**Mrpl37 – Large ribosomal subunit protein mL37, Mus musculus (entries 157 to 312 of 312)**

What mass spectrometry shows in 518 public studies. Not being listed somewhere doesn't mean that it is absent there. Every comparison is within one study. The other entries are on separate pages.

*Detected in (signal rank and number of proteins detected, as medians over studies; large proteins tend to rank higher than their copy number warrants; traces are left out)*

gastrocnemius muscle  no. 2200 of 3800 (4 studies, 1600 to 2800)
AML12 cells  no. 2300 of 4100 (3 studies, 1500 to 2500)
glomerulus  no. 2400 of 4200 (3 studies, 2100 to 2500)
naive CD8+ T cells  no. 2500 of 4700 (2 studies, 1500 to 3600)
CLU177 cells  no. 2400 of 4100 (1 study)
cortical cultures (Mus musculus with Human alphaherpesvirus 1)  no. 2300 of 4100 (1 study)
head  no. 2800 of 5800 (1 study)
pancreatic islets  no. 3400 of 8400 (3 studies, 2000 to 3600)
cortico-hippocampal neurons  no. 2300 of 3800 (1 study)
cerebellum  no. 3000 of 6500 (4 studies, 2800 to 4200)
preCFU-E bone marrow progenitors  no. 2500 of 4400 (1 study)
Hoxb8-derived neutrophils  no. 2400 of 3900 (1 study)
brain  no. 2900 of 6000 (25 studies, middle half 2400 to 3400)
liver sinusoidal endothelial cells  no. 3100 of 6500 (1 study)
cancer-associated fibroblasts  no. 2800 of 5500 (1 study)
embryo  no. 2800 of 5400 (2 studies, 2400 to 3200)
CGR8 cells  no. 3000 of 6000 (1 study)
GT1-7 cells  no. 2400 of 3700 (1 study)
forebrain  no. 3500 of 7600 (1 study)
MIN6 cells  no. 3000 of 5600 (2 studies, 1700 to 4300)
spleen T cells  no. 2300 of 3300 (1 study)
gonadal white adipocytes  no. 3500 of 7600 (1 study)
hippocampus  no. 2900 of 5300 (19 studies, middle half 2500 to 3400)
sperm  no. 2800 of 4700 (2 studies, 2500 to 3000)
podocytes  no. 3000 of 5500 (2 studies, 1900 to 4000)
stomach  no. 3500 of 7700 (3 studies, 2900 to 4100)
full-grown oocytes  no. 2400 of 3400 (1 study)
pancreas  no. 3500 of 7400 (2 studies, 3000 to 4000)
late 2-cell embryo  no. 2900 of 5200 (2 studies, 2600 to 3300)
submandibular gland  no. 2500 of 3900 (1 study)
Pfa1 cells  no. 2600 of 4100 (1 study)
microglia  no. 3200 of 6100 (6 studies, 1500 to 4600)
striatum  no. 3100 of 5700 (5 studies, 2900 to 4900)
gonadal adipose tissue  no. 3300 of 6400 (1 study)
cultured microglia  no. 3500 of 7000 (1 study)
testis  no. 3500 of 7200 (5 studies, 2700 to 4500)
bone marrow  no. 3300 of 6200 (3 studies, 1600 to 3400)
calvaria  no. 2800 of 4600 (1 study)
BMA3.1A7 cells  no. 3100 of 5500 (1 study)
paw skin  no. 3500 of 6900 (2 studies, 3200 to 3700)
kidney glomerulus  no. 3900 of 8800 (1 study)
retina  no. 3200 of 5900 (2 studies, 2300 to 4100)
peritoneal macrophages  no. 3500 of 6800 (1 study)
lung tumor  no. 3200 of 5500 (1 study)
femur  no. 3400 of 6200 (1 study)
skin fibroblasts  no. 3100 of 5400 (1 study)
calvarial osteoblasts  no. 3000 of 4800 (1 study)
bone marrow monocytes  no. 2800 of 4100 (1 study)
lung  no. 3400 of 6300 (8 studies, middle half 2700 to 4300)
nucleus accumbens  no. 3200 of 5400 (1 study)
thoracic aorta  no. 3900 of 7900 (1 study)
subcutaneous white adipose tissue  no. 3400 of 6100 (3 studies, 2900 to 3800)
neural retina  no. 3500 of 6200 (2 studies)
aorta  no. 2900 of 4400 (3 studies, 2400 to 3200)
lung fibroblasts  no. 3700 of 7100 (1 study)
late 1-cell embryo  no. 3200 of 5200 (2 studies, 3100 to 3400)
cortex  no. 3700 of 6700 (1 study)
pelvis  no. 3500 of 6100 (1 study)
Paneth cells  no. 3000 of 4600 (1 study)
brain endothelial cells  no. 3600 of 6400 (2 studies, 3500 to 3800)
forearm bone  no. 3700 of 6400 (1 study)
pericytes  no. 3300 of 5000 (1 study)
Paneth cells (Mus musculus with Salmonella enterica)  no. 3100 of 4600 (1 study)
tenocytes  no. 3900 of 6200 (1 study)
blood myeloid cells  no. 3900 of 6000 (1 study)
mini-oocytes  no. 4100 of 6000 (1 study)
mammary xenograft tumor (Homo sapiens with Mus musculus)  no. 5300 of 8300 (1 study)
glomeruli  no. 5900 of 9700 (1 study)

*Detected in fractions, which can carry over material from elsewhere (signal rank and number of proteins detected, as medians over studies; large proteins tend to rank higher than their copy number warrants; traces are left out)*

macrophages, ribosomes  no. 160 of 1400 (1 study)
neocortex, 80S ribosomes  no. 220 of 2200 (1 study)
brown adipose tissue, mitochondria  no. 330 of 2900 (2 studies, 320 to 350)
brown adipocytes, mitochondria  no. 400 of 3200 (1 study)
heart, mitochondria  no. 360 of 2100 (2 studies, 250 to 480)
neocortex, polysomes  no. 460 of 2000 (1 study)
mesothelial cells, membranes  no. 880 of 6000 (1 study)
kidney, mitochondria  no. 470 of 1600 (1 study)
heart, membranes  no. 750 of 3800 (2 studies, 710 to 780)
small intestinal epithelial cells, membranes  no. 1100 of 6400 (1 study)
primary myoblasts, cytoplasm  no. 910 of 3800 (1 study)
heart left ventricle, soluble fraction  no. 1100 of 3800 (1 study)
liver, cytoplasm  no. 1600 of 6600 (1 study)
cerebral cortex, synaptoneurosomes  no. 2000 of 8600 (1 study)
embryonic stem cells, nucleus  no. 1800 of 6700 (1 study)
C2C12 cells, cytoplasm  no. 1900 of 6900 (1 study)
bone marrow, membranes  no. 2300 of 8500 (1 study)

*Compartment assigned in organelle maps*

mitochondrion  cortical neurons, primary neurons, liver, E14TG2a cells, RAW264.7 cells

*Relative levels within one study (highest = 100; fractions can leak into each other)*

left ventricle 100, right ventricle 73, left atrium 52, right atrium 37
kidney 100, liver 94, brain 50
kidney 100, thymus 36, lung 31, spleen 22
blastocyst 100, morula 46, 8-cell embryo 42, late 2-cell embryo 38, down to MII oocytes 34
BV-2 cells 100, cultured microglia 23, microglia 8
heart 100, kidney 63, small intestine 54, large intestine 53, down to lung 18
dorsal root ganglion 100, dorsal spinal cord 77, paw skin 74, sciatic nerve 34
fractions of 4T1 cells: blebbisomes 100, motile vesicles 93, 2800 g pellet 30, large extracellular vesicles 7, down to small extracellular vesicles 2

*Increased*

LPS + IL-4 stimulation vs naive — primary B cells from mouse lymph nodes, activated in culture — 1.6-fold (n=3)
activated vs naive — primary B cells from mouse lymph nodes — 2.1-fold (n=3)
anti-CD40 + IL-4 (40 h) vs naive — B cells purified from lymph nodes of adult C57BL/6 mice — 1.9-fold (n=3)
anti-IgM (40 h) vs naive — B cells purified from lymph nodes of adult C57BL/6 mice — 2-fold (n=3)
anti-IgM + anti-CD40 (40 h) vs naive — B cells purified from lymph nodes of adult C57BL/6 mice — 2-fold (n=3)
anti-IgM + anti-CD40 + IL-4 (40 h) vs naive — B cells purified from lymph nodes of adult C57BL/6 mice — 2.1-fold (n=3)
anti-IgM + IL-4 (40 h) vs naive — B cells purified from lymph nodes of adult C57BL/6 mice — 2-fold (n=3)
blastocyst vs full-grown oocyte — blastocysts from C57BL/6J female x PWK/PhJ male mice, cultured in vitro from 8-cell embryos vs full-grown oocytes of C57BL/6J female mice — 3.3-fold (n=2)
FOXO inhibitor vs none, both under mTOR inhibitor for 2 days — single pre-implantation mouse embryos — 1.5-fold (n=5)
Candida albicans infection (5 days) vs PBS injection — flow-sorted bone marrow neutrophils of adult mice — 3-fold (n=3)
CD3/CD28 stimulation for 48 h vs not stimulated, Foxk1 knockout — CD8+ T cells from wild-type mice — 1.8-fold (n=4)
DSS colitis day 80 vs healthy — decellularized extracellular matrix of colon from mice — 2.1-fold (n=5)
lysolecithin lesion at 7 dpi vs no injection — corpus callosum of mice — 1.6-fold (n=4)
CYLD-deficient vs wild-type, day 4 of reprogramming — mouse embryonic fibroblasts and early iPSC colonies during reprogramming with Yamanaka factors — 1.6-fold (n=3)
day 3 vs day 0 of reprogramming, wild-type — mouse embryonic fibroblasts and early iPSC colonies during reprogramming with Yamanaka factors — 1.7-fold (n=3)
COX10 knockout vs wild type — gastrocnemius muscle of adult male mice — 3.1-fold (n=3)
cardiac-specific Cox10 knockout vs wild type — heart of young mice — 1.4-fold (n=5)
Lrpprc knockout vs control — Percoll-purified mitochondria from hearts of mice — 1.8-fold (n=3)
4 weeks vs 1 week of age — kidney of C57BL/6J mice — 1.7-fold (n=10)
liver-specific Lonp1 knockout vs wild type — liver of mice — 1.6-fold (n=3)
4F mini-oocytes (day 21) vs in vivo fully grown oocytes — oocyte-like cells (mini-oocytes) induced in culture from mouse embryonic stem cells vs fully grown oocytes collected from ovaries of mice — 2-fold (n=3)
valinomycin with oleic acid vs valinomycin alone — mouse NIH-3T3 fibroblasts — quantified only in Valinomycin + oleic acid (n=3)
24 h 2D culture of primary hepatocytes vs whole liver — primary hepatocytes isolated from liver of adult male C57BL/6NTac mice and 2D-cultured vs liver of adult male C57BL/6NTac mice — 1.7-fold (n=8)
cold (5 °C) vs thermoneutral (30 °C), 3 weeks — subcutaneous white adipose tissue of male C57BL/6J mice — 2.8-fold (n=5)
5% protein vs 20% protein diet, both high-carbohydrate, wild type — white adipose tissue of mice — 2.3-fold (n=4)

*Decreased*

Myc knockout vs control — splenic follicular B cells from mice, sorted and activated in culture with anti-IgM and IL-4 for 24 h — 1.9-fold (n=3)
cold (6 °C) for 7 days vs thermoneutrality (30 °C) — crude mitochondrial fraction from brown adipose tissue of adult mice — 2-fold (n=3)
high-fat diet vs normal chow diet — interscapular brown adipose tissue of mice — 1.4-fold (n=4)
sorafenib vs DMSO — C2C12 mouse myotubes — 1.7-fold (n=3)
Usp30 knockout vs wild type, IL-2 maintained — in vitro activated cytotoxic T lymphocytes from mouse, maintained in IL-2 — 5.2-fold (n=4)
Usp30 knockout vs wild type, both restimulated with anti-CD3 for 4.5 h — in vitro activated cytotoxic T lymphocytes from mouse, maintained in IL-2 — 4.2-fold (n=4)
Usp30 knockout vs wild type, both restimulated with anti-CD3 for 4.5 h plus cycloheximide — in vitro activated cytotoxic T lymphocytes from mouse, maintained in IL-2 — 6.3-fold (n=4)
1.5 mM IMT (48 h) vs untreated control — mouse embryonic fibroblasts — quantified only in control siRNA (n=4)
heterozygous Chchd10 mutant knock-in vs wild type — heart tissue of mice — 1.5-fold (n=4)
Polrmt knockout vs control — Percoll-purified mitochondria from hearts of mice — 41-fold (n=9)
cardiomyocyte Rhot1/2 knockout vs control, at 4 weeks of age — left ventricular heart tissue of mice with cardiomyocyte-selective Rhot1/2 deletion or controls — 1.5-fold (n=6)
day 4 neutrophils vs day 0 progenitors, control cells — neutrophils differentiated from mouse Hoxb8 cells for 4 days vs mouse Hoxb8 cell-derived progenitors, before differentiation — 1.8-fold (n=3)
Pam3CSK4 priming then transfected lipid IVa vs untreated — immortalized bone-marrow-derived macrophages from mice — 1.6-fold (n=3)
high-fat diet-induced obesity vs chow-fed control — inguinal white adipose tissue of adult male C57BL/6J mice — 2.3-fold (n=5)
unilateral ureteral obstruction vs sham operation — kidney of adult mice — quantified only in Sham (n=5)
IMT vs vehicle, both on a chow diet — liver tissue of adult male C57BL/6N mice on a chow diet — 2.6-fold (n=3)
IMT vs vehicle, both on a high-fat diet — liver tissue of adult male C57BL/6N mice on a high-fat diet — 2.9-fold (n=3)
IMT vs vehicle, both on a chow diet — ultrapure mitochondria isolated from liver of adult male C57BL/6N mice on a chow diet — 2.6-fold (n=3)
IMT vs vehicle, both on a high-fat diet — ultrapure mitochondria isolated from liver of adult male C57BL/6N mice on a high-fat diet — 2.5-fold (n=3)
E15.5 vs E14 — neocortex lysate of CD-1 mice — 2.3-fold (n=3)
Pkp2 conditional knockout vs control — right ventricle of mice — 1.5-fold (n=5)
CAG-TFAM overexpression vs control — skeletal muscle of C57BL/6N mice — 5.7-fold (n=4)

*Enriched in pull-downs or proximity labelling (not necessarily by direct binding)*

SSBP1 antibody vs PABPC1 antibody — antibody-guided proximity-labeling pull-downs from mouse RAW264.7 macrophage cells — 2.6-fold (n=3)

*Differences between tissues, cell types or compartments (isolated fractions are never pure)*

MoVes vs small EVs — extracellular vesicles from mouse 4T1 breast cancer cells — 56-fold higher (n=3)
MoVes vs large EVs — extracellular vesicles from mouse 4T1 breast cancer cells — 12-fold higher (n=3)
kidney vs brain — Mus musculus — 2-fold higher (n=2)
kidney vs brain — Mus musculus — 1.6-fold higher (n=2)
kidney vs liver, ZT4 — Mus musculus nuclear extract — 1.5-fold lower (n=3)
left atrium vs left ventricle — heart tissue of mice — 1.8-fold lower (n=3)
liver vs brain — Mus musculus — 1.9-fold higher (n=2)
liver vs brain — Mus musculus — 1.7-fold higher (n=2)
lung vs kidney — Mus musculus — 3.7-fold lower (n=3)
lung vs liver, ZT7 — Mus musculus nuclear extract — 1.6-fold lower (n=3)
lung vs liver, ZT10 — Mus musculus nuclear extract — 4.8-fold lower (n=3)
preCFU-E vs preMegE, both wild type — Mus musculus — 1.8-fold higher (n=3)
right atrium vs right ventricle — heart tissue of mice — 2-fold lower (n=3)
exosomes vs parental cell lysate — Mus musculus T-cell blasts — quantified only in CD8 T cells (n=3)